# CAV3 Caveolin-3 in Homo sapiens [P56539]

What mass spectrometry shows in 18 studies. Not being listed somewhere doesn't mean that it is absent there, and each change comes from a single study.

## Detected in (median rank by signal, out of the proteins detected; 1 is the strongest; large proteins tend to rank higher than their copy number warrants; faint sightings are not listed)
• appendix — #190 of 2000 (1 study)
• anus — #550 of 2600 (1 study)
• prostate — #570 of 2500 (1 study)
• myocardium — #920 of 6000 (1 study)
• adrenal gland — #940 of 3600 (1 study)
• thyroid — #740 of 2200 (1 study)
• skeletal muscle — #810 of 2400 (11 studies, middle half 740 to 1100)
• aortic smooth muscle cells — #1200 of 5300 (1 study)
• heart — #1100 of 3200 (2 studies, 370 to 1700)
• myotubes — #1800 of 4800 (1 study)
• heart left ventricle — #2300 of 5300 (2 studies, 1500 to 3100)

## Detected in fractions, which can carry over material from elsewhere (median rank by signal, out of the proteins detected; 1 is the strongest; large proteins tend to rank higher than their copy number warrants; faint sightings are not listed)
• lung, extracellular vesicles — #36 of 1800 (1 study)

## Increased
• day 10 vs day 1 of differentiation, without IGF1 — primary human myotubes differentiated in culture from skeletal muscle myoblasts in serum-free medium — 9.8× (n=4)
• day 10 vs day 1 of differentiation, with IGF1 — primary human myotubes differentiated in culture from skeletal muscle myoblasts in serum-free medium — 4.5× (n=4)

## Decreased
• IGF1 supplementation vs none, day 7 of differentiation — primary human myotubes differentiated in culture from skeletal muscle myoblasts in serum-free medium — 2× (n=4)
• IGF1 supplementation vs none, day 8 of differentiation — primary human myotubes differentiated in culture from skeletal muscle myoblasts in serum-free medium — 2.1× (n=4)
• IGF1 supplementation vs none, day 9 of differentiation — primary human myotubes differentiated in culture from skeletal muscle myoblasts in serum-free medium — 2.1× (n=4)
• IGF1 supplementation vs none, day 10 of differentiation — primary human myotubes differentiated in culture from skeletal muscle myoblasts in serum-free medium — 2× (n=4)